# Tc00.1047053508177.110 cystathionine beta-synthase, Trypanosoma cruzi

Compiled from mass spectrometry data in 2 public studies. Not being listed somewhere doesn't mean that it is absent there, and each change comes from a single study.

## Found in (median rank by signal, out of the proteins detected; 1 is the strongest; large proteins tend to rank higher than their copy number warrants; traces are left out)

  epimastigotes | rank 95 of 7500 (1 study)
  trypomastigotes | rank 140 of 3400 (1 study)
  cultured cells | rank 1200 of 1900 (1 study)
  amastigotes | rank 2000 of 4700 (1 study)

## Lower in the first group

  Trypanosoma cruzi CL Brener parasites | amastigote vs epimastigote stage | 34x (n=8)